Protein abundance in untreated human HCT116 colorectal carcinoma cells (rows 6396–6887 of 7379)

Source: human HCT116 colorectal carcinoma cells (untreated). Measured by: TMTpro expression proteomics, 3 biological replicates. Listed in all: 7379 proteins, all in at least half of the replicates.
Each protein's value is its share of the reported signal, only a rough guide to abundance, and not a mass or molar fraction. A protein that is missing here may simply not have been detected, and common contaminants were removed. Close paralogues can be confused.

Gene name	Description	Amount (ppm)
PWWP2A	PWWP domain-containing protein 2A	0.86
DEGS1	Sphingolipid delta(4)-desaturase DES1	0.86
LTO1	Protein LTO1 homolog	0.86
PABPC3	Polyadenylate-binding protein 3	0.86
ZNF629	Zinc finger protein 629	0.86
PAFAH2	Platelet-activating factor acetylhydrolase 2, cytoplasmic	0.86
PEX11B	Peroxisomal membrane protein 11B	0.85
RBM41	RNA-binding protein 41	0.85
ISCA1	Iron-sulfur cluster assembly 1 homolog, mitochondrial	0.85
PCSK9	Proprotein convertase subtilisin/kexin type 9	0.85
ZNF346	Zinc finger protein 346	0.85
CNOT7	CCR4-NOT transcription complex subunit 7	0.85
DENND5B	DENN domain-containing protein 5B	0.85
ITFG1	T-cell immunomodulatory protein	0.85
KIF5C	Kinesin heavy chain isoform 5C	0.85
CENPQ	Centromere protein Q	0.84
CNST	Consortin	0.84
IRAK4	Interleukin-1 receptor-associated kinase 4	0.84
MOCS1	Molybdenum cofactor biosynthesis protein 1	0.84
ACTR8	Actin-related protein 8	0.84
TINAGL1	Tubulointerstitial nephritis antigen-like	0.84
AGPAT2	1-acyl-sn-glycerol-3-phosphate acyltransferase beta	0.84
PARP16	Protein mono-ADP-ribosyltransferase PARP16	0.84
METTL8	tRNA N(3)-cytidine methyltransferase METTL8, mitochondrial	0.84
CRTC2	CREB-regulated transcription coactivator 2	0.84
SERINC1	Serine incorporator 1	0.83
SIX4	Homeobox protein SIX4	0.83
CORO1A	Coronin-1A	0.83
PSEN1	Presenilin-1	0.83
R3HCC1L	Coiled-coil domain-containing protein R3HCC1L	0.83
SELENOO	Protein adenylyltransferase SelO, mitochondrial	0.83
NFYB	Nuclear transcription factor Y subunit beta	0.83
NR3C1	Glucocorticoid receptor	0.83
MICAL2	[F-actin]-monooxygenase MICAL2	0.83
DZIP3	E3 ubiquitin-protein ligase DZIP3	0.83
NFIL3	Nuclear factor interleukin-3-regulated protein	0.83
MLXIPL	Carbohydrate-responsive element-binding protein	0.83
RASAL2	Ras GTPase-activating protein nGAP	0.83
CYLD	Ubiquitin carboxyl-terminal hydrolase CYLD	0.82
NCK2	Cytoplasmic protein NCK2	0.82
POLL	DNA polymerase lambda	0.82
TSPAN13	Tetraspanin-13	0.82
FBLN7	Fibulin-7	0.82
TGIF1	Homeobox protein TGIF1	0.82
AKAP10	A-kinase anchor protein 10, mitochondrial	0.82
R3HDM4	R3H domain-containing protein 4	0.82
DYM	Dymeclin	0.82
EP300	Histone acetyltransferase p300	0.82
MICAL1	[F-actin]-monooxygenase MICAL1	0.82
INPP5B	Type II inositol 1,4,5-trisphosphate 5-phosphatase	0.82
NCOA2	Nuclear receptor coactivator 2	0.82
TEC	Tyrosine-protein kinase Tec	0.82
RNF138	E3 ubiquitin-protein ligase RNF138	0.82
PTPN13	Tyrosine-protein phosphatase non-receptor type 13	0.81
OGDHL	2-oxoglutarate dehydrogenase-like, mitochondrial	0.81
MEN1	Menin	0.81
NKAPD1	Uncharacterized protein NKAPD1	0.81
RNPC3	RNA-binding region-containing protein 3	0.81
GDPGP1	GDP-D-glucose phosphorylase 1	0.81
RXRA	Retinoic acid receptor RXR-alpha	0.81
ATM	Serine-protein kinase ATM	0.81
SHB	SH2 domain-containing adapter protein B	0.8
ZNF627	Zinc finger protein 627	0.8
CTC1	CST complex subunit CTC1	0.8
ARVCF	Splicing regulator ARVCF	0.8
DGCR2	Integral membrane protein DGCR2/IDD	0.8
ARHGEF3	Rho guanine nucleotide exchange factor 3	0.8
RUFY3	Protein RUFY3	0.8
DDX60	Probable ATP-dependent RNA helicase DDX60	0.8
CHSY1	Chondroitin sulfate synthase 1	0.8
MKRN1	E3 ubiquitin-protein ligase makorin-1	0.79
SNAP47	Synaptosomal-associated protein 47	0.79
CORO7	Coronin-7	0.79
TBC1D22B	TBC1 domain family member 22B	0.79
BTRC	F-box/WD repeat-containing protein 1A	0.79
TNFAIP8	Tumor necrosis factor alpha-induced protein 8	0.79
DEPTOR	DEP domain-containing mTOR-interacting protein	0.79
TTC33	Tetratricopeptide repeat protein 33	0.79
GGNBP2	Gametogenetin-binding protein 2	0.79
RALGPS2	Ras-specific guanine nucleotide-releasing factor RalGPS2	0.79
GNPTG	N-acetylglucosamine-1-phosphotransferase subunit gamma	0.79
IFT81	Intraflagellar transport protein 81 homolog	0.79
ZFX	Zinc finger X-chromosomal protein	0.79
TDRD7	Tudor domain-containing protein 7	0.79
KMT2D	Histone-lysine N-methyltransferase 2D	0.78
SGO2	Shugoshin 2	0.78
EEF1AKMT4	EEF1A lysine methyltransferase 4	0.78
BTN2A1	Butyrophilin subfamily 2 member A1	0.78
FBXL12	F-box/LRR-repeat protein 12	0.78
LIN7A	Protein lin-7 homolog A	0.78
TECPR1	Tectonin beta-propeller repeat-containing protein 1	0.78
IFI30	Gamma-interferon-inducible lysosomal thiol reductase	0.78
ARID3A	AT-rich interactive domain-containing protein 3A	0.78
CROCC2	Ciliary rootlet coiled-coil protein 2	0.78
EMSY	BRCA2-interacting transcriptional repressor EMSY	0.78
CCNC	Cyclin-C	0.78
CCP110	Centriolar coiled-coil protein of 110 kDa	0.77
IQGAP3	Ras GTPase-activating-like protein IQGAP3	0.77
HMG20B	SWI/SNF-related matrix-associated actin-dependent regulator of chromatin subfamily E member 1-related	0.77
ANKRD39	Ankyrin repeat domain-containing protein 39	0.77
DAAM1	Disheveled-associated activator of morphogenesis 1	0.77
DMXL2	DmX-like protein 2	0.77
TOR4A	Torsin-4A	0.77
UBTD2	Ubiquitin domain-containing protein 2	0.77
FPGS	Folylpolyglutamate synthase, mitochondrial	0.77
OSBPL2	Oxysterol-binding protein-related protein 2	0.76
TCF12	Transcription factor 12	0.76
IFT56	Intraflagellar transport protein 56	0.76
FGD6	FYVE, RhoGEF and PH domain-containing protein 6	0.76
ZNF316	Zinc finger protein 316	0.76
ZCCHC7	Zinc finger CCHC domain-containing protein 7	0.76
NCBP2AS2	Protein NCBP2AS2	0.76
SCYL3	Protein-associating with the carboxyl-terminal domain of ezrin	0.76
RPGR	X-linked retinitis pigmentosa GTPase regulator	0.75
FBXW9	F-box/WD repeat-containing protein 9	0.75
GTSE1	G2 and S phase-expressed protein 1	0.75
CDC26	Anaphase-promoting complex subunit CDC26	0.75
IFT140	Intraflagellar transport protein 140 homolog	0.75
PGGHG	Protein-glucosylgalactosylhydroxylysine glucosidase	0.75
KIF13A	Kinesin-like protein KIF13A	0.75
ADGRG6	Adhesion G-protein coupled receptor G6	0.75
THBS1	Thrombospondin-1	0.74
PPIP5K1	Inositol hexakisphosphate and diphosphoinositol-pentakisphosphate kinase 1	0.74
DPP4	Dipeptidyl peptidase 4	0.74
THAP4	Peroxynitrite isomerase THAP4	0.74
NAA40	N-alpha-acetyltransferase 40	0.74
MPC2	Mitochondrial pyruvate carrier 2	0.74
ATP4A	Potassium-transporting ATPase alpha chain 1	0.74
EI24	Etoposide-induced protein 2.4 homolog	0.73
ZNF385A	Zinc finger protein 385A	0.73
PLEKHA6	Pleckstrin homology domain-containing family A member 6	0.73
CHML	Rab proteins geranylgeranyltransferase component A 2	0.73
KLHL7	Kelch-like protein 7	0.73
DPY19L1	Protein C-mannosyl-transferase DPY19L1	0.73
EZH1	Histone-lysine N-methyltransferase EZH1	0.73
TNKS	Poly [ADP-ribose] polymerase tankyrase-1	0.73
POTEF	POTE ankyrin domain family member F	0.73
LYSMD3	LysM and putative peptidoglycan-binding domain-containing protein 3	0.73
NOVA2	RNA-binding protein Nova-2	0.73
C3orf33	Protein C3orf33	0.73
RBM47	RNA-binding protein 47	0.72
FRMD5	FERM domain-containing protein 5	0.72
SCAND1	SCAN domain-containing protein 1	0.72
BBX	HMG box transcription factor BBX	0.72
CMC1	COX assembly mitochondrial protein homolog	0.72
GLCE	D-glucuronyl C5-epimerase	0.72
TYW3	tRNA wybutosine-synthesizing protein 3 homolog	0.72
Mgu	Uroporphyrinogen-III synthase	0.71
ITPR2	Inositol 1,4,5-trisphosphate-gated calcium channel ITPR2	0.71
POLE2	DNA polymerase epsilon subunit 2	0.71
SLC30A6	Zinc transporter 6	0.71
CYTH2	Cytohesin-2	0.71
RFTN1	Raftlin	0.71
FAAP100	Fanconi anemia core complex-associated protein 100	0.71
DHX32	Putative pre-mRNA-splicing factor ATP-dependent RNA helicase DHX32	0.71
EXOC6	Exocyst complex component 6	0.71
FBXO44	F-box only protein 44	0.71
GTPBP8	GTP-binding protein 8	0.71
L3MBTL2	Lethal(3)malignant brain tumor-like protein 2	0.7
GORAB	RAB6-interacting golgin	0.7
NGLY1	Peptide-N(4)-(N-acetyl-beta-glucosaminyl)asparagine amidase	0.7
ABHD5	1-acylglycerol-3-phosphate O-acyltransferase ABHD5	0.7
PIAS2	E3 SUMO-protein ligase PIAS2	0.7
SNX13	Sorting nexin-13	0.7
UBOX5	RING finger protein 37	0.69
NISCH	Nischarin	0.69
RDH10	Retinol dehydrogenase 10	0.69
RAB11FIP2	Rab11 family-interacting protein 2	0.69
CHTF8	Chromosome transmission fidelity protein 8 homolog	0.69
C6orf132	Uncharacterized protein C6orf132	0.69
MBOAT2	Membrane-bound glycerophospholipid O-acyltransferase 2	0.69
NSD3	Histone-lysine N-methyltransferase NSD3	0.69
KIF18A	Kinesin-like protein KIF18A	0.69
FN1	Fibronectin	0.69
PHLPP1	PH domain leucine-rich repeat-containing protein phosphatase 1	0.69
LIMCH1	LIM and calponin homology domains-containing protein 1	0.69
YY1AP1	YY1-associated protein 1	0.69
SLC39A7	Zinc transporter SLC39A7	0.69
CENPH	Centromere protein H	0.68
TNFRSF12A	Tumor necrosis factor receptor superfamily member 12A	0.68
TCIRG1	V-type proton ATPase 116 kDa subunit a 3	0.68
RCBTB1	RCC1 and BTB domain-containing protein 1	0.68
ASIC1	Acid-sensing ion channel 1	0.68
RASSF1	Ras association domain-containing protein 1	0.68
MIS18A	Protein Mis18-alpha	0.68
ZBTB10	Zinc finger and BTB domain-containing protein 10	0.68
NFKBIL1	NF-kappa-B inhibitor-like protein 1	0.67
ERCC5	DNA excision repair protein ERCC-5	0.67
AP1G2	AP-1 complex subunit gamma-like 2	0.67
TENT2	Poly(A) RNA polymerase GLD2	0.67
DGKQ	Diacylglycerol kinase theta	0.67
SFXN5	Sideroflexin-5	0.67
B3GNT2	N-acetyllactosaminide beta-1,3-N-acetylglucosaminyltransferase 2	0.67
ERICH1	Glutamate-rich protein 1	0.67
MIS12	Protein MIS12 homolog	0.67
MAPKBP1	Mitogen-activated protein kinase-binding protein 1	0.67
TBCK	TBC domain-containing protein kinase-like protein	0.67
TNS3	Tensin-3	0.67
ZNF20	Zinc finger protein 20	0.67
SPOP	Speckle-type POZ protein	0.66
KDM4B	Lysine-specific demethylase 4B	0.66
PIEZO1	Piezo-type mechanosensitive ion channel component 1	0.66
MMADHC	Cobalamin trafficking protein CblD	0.66
MARCHF7	E3 ubiquitin-protein ligase MARCHF7	0.66
PUS7L	Pseudouridylate synthase PUS7L	0.66
MAPK7	Mitogen-activated protein kinase 7	0.66
SYNE3	Nesprin-3	0.66
TLL2	Tolloid-like protein 2	0.66
ANKRD50	Ankyrin repeat domain-containing protein 50	0.65
METTL21A	Protein N-lysine methyltransferase METTL21A	0.65
ADGRA3	Adhesion G protein-coupled receptor A3	0.65
PDK3	[Pyruvate dehydrogenase (acetyl-transferring)] kinase isozyme 3, mitochondrial	0.65
RPL26L1	Ribosomal protein uL24-like	0.65
B3GNTL1	Queuosine-tRNA galactosyltransferase	0.65
RBIS	Ribosomal biogenesis factor	0.65
NPNT	Nephronectin	0.65
ANKRD52	Serine/threonine-protein phosphatase 6 regulatory ankyrin repeat subunit C	0.65
TRAF3IP1	TRAF3-interacting protein 1	0.65
UNC13D	Protein unc-13 homolog D	0.65
MAML1	Mastermind-like protein 1	0.65
TBC1D9	TBC1 domain family member 9	0.65
CEP250	Centrosome-associated protein CEP250	0.65
ASXL1	Polycomb group protein ASXL1	0.65
RAB3IP	Rab-3A-interacting protein	0.65
CNTN1	Contactin-1	0.65
NFE2L1	Endoplasmic reticulum membrane sensor NFE2L1	0.65
PPP4R3B	Serine/threonine-protein phosphatase 4 regulatory subunit 3B	0.65
TRERF1	Transcriptional-regulating factor 1	0.65
SREBF1	Sterol regulatory element-binding protein 1	0.64
DIAPH3	Protein diaphanous homolog 3	0.64
RPUSD4	Pseudouridylate synthase RPUSD4, mitochondrial	0.64
MAP2	Microtubule-associated protein 2	0.64
TBC1D12	TBC1 domain family member 12	0.64
OFD1	Centriole and centriolar satellite protein OFD1	0.64
UBA52	Ubiquitin-ribosomal protein eL40 fusion protein	0.64
HERPUD1	Homocysteine-responsive endoplasmic reticulum-resident ubiquitin-like domain member 1 protein	0.64
RNF41	E3 ubiquitin-protein ligase NRDP1	0.63
TK2	Thymidine kinase 2, mitochondrial	0.63
GSE1	Genetic suppressor element 1	0.63
TDG	G/T mismatch-specific thymine DNA glycosylase	0.63
NEK1	Serine/threonine-protein kinase Nek1	0.63
TPST1	Protein-tyrosine sulfotransferase 1	0.62
VEZT	Vezatin	0.62
CXXC1	CXXC-type zinc finger protein 1	0.62
HPS5	BLOC-2 complex member HPS5	0.62
MSANTD4	Myb/SANT-like DNA-binding domain-containing protein 4	0.62
CWC25	Pre-mRNA-splicing factor CWC25 homolog	0.62
WARS2	Tryptophan--tRNA ligase, mitochondrial	0.62
ARMC9	LisH domain-containing protein ARMC9	0.62
RINL	Ras and Rab interactor-like protein	0.62
MED26	Mediator of RNA polymerase II transcription subunit 26	0.62
DXO	Decapping and exoribonuclease protein	0.61
CPTP	Ceramide-1-phosphate transfer protein	0.61
SMOX	Spermine oxidase	0.61
MMAA	Methylmalonic aciduria type A protein, mitochondrial	0.61
MBIP	MAP3K12-binding inhibitory protein 1	0.61
SESN2	Sestrin-2	0.61
CHST14	Carbohydrate sulfotransferase 14	0.61
PRELID3B	PRELI domain containing protein 3B	0.61
ICA1	Islet cell autoantigen 1	0.61
FAM168A	Protein FAM168A	0.61
PRMT7	Protein arginine N-methyltransferase 7	0.61
GALNT10	Polypeptide N-acetylgalactosaminyltransferase 10	0.61
SYNJ2	Synaptojanin-2	0.61
GPS2	G protein pathway suppressor 2	0.61
SLC1A1	Excitatory amino acid transporter 3	0.61
FGFR4	Fibroblast growth factor receptor 4	0.61
HTT	Huntingtin	0.61
MCM9	DNA helicase MCM9	0.61
RFLNB	Refilin-B	0.61
IFNAR2	Interferon alpha/beta receptor 2	0.61
PTPRD	Receptor-type tyrosine-protein phosphatase delta	0.6
RNASEL	2-5A-dependent ribonuclease	0.6
FAM76A	Protein FAM76A	0.6
SFXN2	Sideroflexin-2	0.6
SASH1	SAM and SH3 domain-containing protein 1	0.6
CNTROB	Centrobin	0.6
CLK1	Dual specificity protein kinase CLK1	0.6
RBM15B	Putative RNA-binding protein 15B	0.6
HECW1	E3 ubiquitin-protein ligase HECW1	0.6
POT1	Protection of telomeres protein 1	0.6
ARL6IP6	ADP-ribosylation factor-like protein 6-interacting protein 6	0.6
C1QTNF3	Complement C1q tumor necrosis factor-related protein 3	0.59
EVA1B	Protein eva-1 homolog B	0.59
POLE4	DNA polymerase epsilon subunit 4	0.59
AGO1	Protein argonaute-1	0.59
ERCC4	DNA repair endonuclease XPF	0.59
MRPS24	Small ribosomal subunit protein uS3m	0.59
FZR1	Fizzy-related protein homolog	0.59
MRPS21	Small ribosomal subunit protein bS21m	0.59
RUNX3	Runt-related transcription factor 3	0.59
MRM2	rRNA methyltransferase 2, mitochondrial	0.59
ABHD3	Phospholipase ABHD3	0.59
SLC27A1	Long-chain fatty acid transport protein 1	0.58
CCDC97	Coiled-coil domain-containing protein 97	0.58
JAG1	Protein jagged-1	0.58
PPP2R3A	Serine/threonine-protein phosphatase 2A regulatory subunit B'' subunit alpha	0.58
DPYSL4	Dihydropyrimidinase-related protein 4	0.58
CCND3	G1/S-specific cyclin-D3	0.58
PGS1	CDP-diacylglycerol--glycerol-3-phosphate 3-phosphatidyltransferase, mitochondrial	0.58
RNF170	E3 ubiquitin-protein ligase RNF170	0.58
POP4	Ribonuclease P protein subunit p29	0.58
SEC14L1	SEC14-like protein 1	0.57
TRIM41	E3 ubiquitin-protein ligase TRIM41	0.57
WDR62	WD repeat-containing protein 62	0.57
VAMP4	Vesicle-associated membrane protein 4	0.57
FBXO30	F-box only protein 30	0.57
CDT1	DNA replication factor Cdt1	0.57
TAF1B	TATA box-binding protein-associated factor RNA polymerase I subunit B	0.57
TYRO3	Tyrosine-protein kinase receptor TYRO3	0.57
RAD54B	DNA repair and recombination protein RAD54B	0.56
ZNF16	Zinc finger protein 16	0.56
NTAQ1	Protein N-terminal glutamine amidohydrolase	0.56
MRFAP1	MORF4 family-associated protein 1	0.56
KLF10	Krueppel-like factor 10	0.56
RPS6KB2	Ribosomal protein S6 kinase beta-2	0.56
WDTC1	WD and tetratricopeptide repeats protein 1	0.56
TNFAIP3	Tumor necrosis factor alpha-induced protein 3	0.56
SPICE1	Spindle and centriole-associated protein 1	0.56
ARHGEF26	Rho guanine nucleotide exchange factor 26	0.56
TBC1D14	TBC1 domain family member 14	0.56
CA8	Carbonic anhydrase-related protein	0.55
POLR2F	DNA-directed RNA polymerases I, II, and III subunit RPABC2	0.55
B3GALNT2	UDP-GalNAc:beta-1,3-N-acetylgalactosaminyltransferase 2	0.55
PTPN3	Tyrosine-protein phosphatase non-receptor type 3	0.55
ADIPOR1	Adiponectin receptor protein 1	0.55
HYCC2	Hyccin 2	0.55
MTSS2	Protein MTSS 2	0.55
DIS3L	DIS3-like exonuclease 1	0.55
EMB	Embigin	0.55
TOP3A	DNA topoisomerase 3-alpha	0.55
ING3	Inhibitor of growth protein 3	0.54
IP6K1	Inositol hexakisphosphate kinase 1	0.54
ZNF81	Zinc finger protein 81	0.54
SLC7A6	Y+L amino acid transporter 2	0.54
TGFBRAP1	Transforming growth factor-beta receptor-associated protein 1	0.54
GPATCH2L	G patch domain-containing protein 2-like	0.54
TNFAIP8L1	Tumor necrosis factor alpha-induced protein 8-like protein 1	0.54
TTC9C	Tetratricopeptide repeat protein 9C	0.54
MTF1	Metal regulatory transcription factor 1	0.54
FAM98C	Protein FAM98C	0.54
SLC27A6	Long-chain fatty acid transport protein 6	0.54
DNAJC6	Auxilin	0.54
PIGO	GPI ethanolamine phosphate transferase 3, catalytic subunit	0.54
TTC38	Tetratricopeptide repeat protein 38	0.54
FAM234B	Protein FAM234B	0.54
SYNGAP1	Ras/Rap GTPase-activating protein SynGAP	0.53
OSER1	Oxidative stress-responsive serine-rich protein 1	0.53
ANKRD11	Ankyrin repeat domain-containing protein 11	0.53
N4BP2	NEDD4-binding protein 2	0.53
NFATC3	Nuclear factor of activated T-cells, cytoplasmic 3	0.53
XPR1	Solute carrier family 53 member 1	0.53
TPRN	Taperin	0.52
OXNAD1	Oxidoreductase NAD-binding domain-containing protein 1	0.52
KREMEN2	Kremen protein 2	0.52
HDAC7	Histone deacetylase 7	0.52
TUBA8	Tubulin alpha-8 chain	0.52
SMARCD3	SWI/SNF-related matrix-associated actin-dependent regulator of chromatin subfamily D member 3	0.52
FANCG	Fanconi anemia group G protein	0.52
NFRKB	Nuclear factor related to kappa-B-binding protein	0.52
SNAPC4	snRNA-activating protein complex subunit 4	0.52
TMEM97	Sigma intracellular receptor 2	0.52
HOXB8	Homeobox protein Hox-B8	0.52
PROS1	Vitamin K-dependent protein S	0.52
CASP8AP2	CASP8-associated protein 2	0.52
PLA2G12A	Group XIIA secretory phospholipase A2	0.52
R3HDM2	R3H domain-containing protein 2	0.51
ETV5	ETS translocation variant 5	0.51
FYTTD1	UAP56-interacting factor	0.51
NCOA7	Nuclear receptor coactivator 7	0.51
TAF13	Transcription initiation factor TFIID subunit 13	0.51
HJURP	Holliday junction recognition protein	0.51
VRK3	Serine/threonine-protein kinase VRK3	0.51
CLK2	Dual specificity protein kinase CLK2	0.51
FGFR1	Fibroblast growth factor receptor 1	0.51
CCDC77	Coiled-coil domain-containing protein 77	0.51
PTPRE	Receptor-type tyrosine-protein phosphatase epsilon	0.51
PRELID1	PRELI domain-containing protein 1, mitochondrial	0.51
TUBGCP6	Gamma-tubulin complex component 6	0.51
ING4	Inhibitor of growth protein 4	0.5
CENATAC	Centrosomal AT-AC splicing factor	0.5
TFEB	Transcription factor EB	0.5
CENPI	Centromere protein I	0.5
ISL2	Insulin gene enhancer protein ISL-2	0.5
DOT1L	Histone-lysine N-methyltransferase, H3 lysine-79 specific	0.5
CEP89	Centrosomal protein of 89 kDa	0.5
MOB2	MOB kinase activator 2	0.5
AHDC1	Transcription factor Gibbin	0.49
PICK1	PRKCA-binding protein	0.49
WDR24	GATOR2 complex protein WDR24	0.49
MTURN	Maturin	0.49
CAMKK2	Calcium/calmodulin-dependent protein kinase kinase 2	0.49
POLK	DNA polymerase kappa	0.49
PEX16	Peroxisomal membrane protein PEX16	0.49
BRF1	Transcription factor IIIB 90 kDa subunit	0.49
GGACT	Gamma-glutamylaminecyclotransferase	0.49
TICAM1	TIR domain-containing adapter molecule 1	0.49
SP2	Transcription factor Sp2	0.49
IFT122	Intraflagellar transport protein 122 homolog	0.48
FAM110C	Protein FAM110C	0.48
PLEKHF1	Pleckstrin homology domain-containing family F member 1	0.48
PIK3CA	Phosphatidylinositol 4,5-bisphosphate 3-kinase catalytic subunit alpha isoform	0.48
SNTB1	Beta-1-syntrophin	0.48
C2orf72	Uncharacterized protein C2orf72	0.48
CHPF2	Chondroitin sulfate glucuronyltransferase	0.48
ZNF668	Zinc finger protein 668	0.48
ESPL1	Separin	0.48
HOXB4	Homeobox protein Hox-B4	0.48
ATAD5	ATPase family AAA domain-containing protein 5	0.47
CCNE1	G1/S-specific cyclin-E1	0.47
MAGI3	Membrane-associated guanylate kinase, WW and PDZ domain-containing protein 3	0.47
DPF1	Zinc finger protein neuro-d4	0.47
SRPX	Sushi repeat-containing protein SRPX	0.47
SAMD4A	Protein Smaug homolog 1	0.47
STARD4	StAR-related lipid transfer protein 4	0.47
ILRUN	Protein ILRUN	0.47
HMGXB4	HMG domain-containing protein 4	0.47
ALDH3B1	Aldehyde dehydrogenase family 3 member B1	0.47
TNK1	Non-receptor tyrosine-protein kinase TNK1	0.47
TTC39B	Tetratricopeptide repeat protein 39B	0.46
MED6	Mediator of RNA polymerase II transcription subunit 6	0.46
PRR14	Proline-rich protein 14	0.46
MTF2	Metal-response element-binding transcription factor 2	0.46
ARL13B	ADP-ribosylation factor-like protein 13B	0.46
ZFP36L2	mRNA decay activator protein ZFP36L2	0.46
ZSCAN26	Zinc finger and SCAN domain-containing protein 26	0.46
HAUS7	HAUS augmin-like complex subunit 7	0.46
TOB2	Protein Tob2	0.46
DTWD1	tRNA-uridine aminocarboxypropyltransferase 1	0.46
MTBP	Mdm2-binding protein	0.46
SRCIN1	SRC kinase signaling inhibitor 1	0.45
MSL2	E3 ubiquitin-protein ligase MSL2	0.45
PHKG2	Phosphorylase b kinase gamma catalytic chain, liver/testis isoform	0.45
HKDC1	Hexokinase HKDC1	0.45
LCORL	Ligand-dependent nuclear receptor corepressor-like protein	0.45
VPS37A	Vacuolar protein sorting-associated protein 37A	0.45
TMEM54	Transmembrane protein 54	0.45
SFR1	Swi5-dependent recombination DNA repair protein 1 homolog	0.45
GLRX2	Glutaredoxin-2, mitochondrial	0.45
FBLN1	Fibulin-1	0.45
ERCC8	DNA excision repair protein ERCC-8	0.45
SPRED2	Sprouty-related, EVH1 domain-containing protein 2	0.45
RAB30	Ras-related protein Rab-30	0.45
CYHR1	Cysteine and histidine-rich protein 1	0.45
KBTBD6	Kelch repeat and BTB domain-containing protein 6	0.45
TTC8	Tetratricopeptide repeat protein 8	0.45
TERF1	Telomeric repeat-binding factor 1	0.45
DCAF12	DDB1- and CUL4-associated factor 12	0.44
APOBEC3B	DNA dC->dU-editing enzyme APOBEC-3B	0.44
SUCO	SUN domain-containing ossification factor	0.44
PHF12	PHD finger protein 12	0.44
ERG28	Ergosterol biosynthetic protein 28 homolog	0.44
PPT2	Lysosomal thioesterase PPT2	0.44
HOXB7	Homeobox protein Hox-B7	0.44
IFIT1	Antiviral innate immune response effector IFIT1	0.44
TMOD1	Tropomodulin-1	0.43
LPCAT3	Lysophospholipid acyltransferase 5	0.43
TLE1	Transducin-like enhancer protein 1	0.43
LIMK1	LIM domain kinase 1	0.43
CAP2	Adenylyl cyclase-associated protein 2	0.43
MAP4K3	Mitogen-activated protein kinase kinase kinase kinase 3	0.43
MSL1	Male-specific lethal 1 homolog	0.43
PPP1R12B	Protein phosphatase 1 regulatory subunit 12B	0.43
ZSCAN31	Zinc finger and SCAN domain-containing protein 31	0.43
MKRN4P	Putative E3 ubiquitin-protein ligase makorin-4	0.43
KNL1	Outer kinetochore KNL1 complex subunit KNL1	0.43
UBE2D2	Ubiquitin-conjugating enzyme E2 D2	0.43
RGP1	RAB6A-GEF complex partner protein 2	0.43
USP38	Ubiquitin carboxyl-terminal hydrolase 38	0.43
LIAT1	Protein LIAT1	0.42
ZNF691	Zinc finger protein 691	0.42
LRRCC1	Leucine-rich repeat and coiled-coil domain-containing protein 1	0.42
STEAP2	Metalloreductase STEAP2	0.42
HPCAL4	Hippocalcin-like protein 4	0.42
BRMS1L	Breast cancer metastasis-suppressor 1-like protein	0.42
SEPSECS	O-phosphoseryl-tRNA(Sec) selenium transferase	0.42
RECQL4	ATP-dependent DNA helicase Q4	0.41
CENPL	Centromere protein L	0.41
PPP3CC	Serine/threonine-protein phosphatase 2B catalytic subunit gamma isoform	0.41
ATXN7	Ataxin-7	0.41
PTCD2	Pentatricopeptide repeat-containing protein 2, mitochondrial	0.41
LIN9	Protein lin-9 homolog	0.41
PRR12	Proline-rich protein 12	0.41
GKAP1	G kinase-anchoring protein 1	0.41
VWDE	von Willebrand factor D and EGF domain-containing protein	0.41
ICE2	Little elongation complex subunit 2	0.4
CSNK1E	Casein kinase I isoform epsilon	0.4
IFIT3	Interferon-induced protein with tetratricopeptide repeats 3	0.4
UBXN8	UBX domain-containing protein 8	0.4
NAA38	N-alpha-acetyltransferase 38, NatC auxiliary subunit	0.39
TSPYL2	Testis-specific Y-encoded-like protein 2	0.39
NAA80	N-alpha-acetyltransferase 80	0.39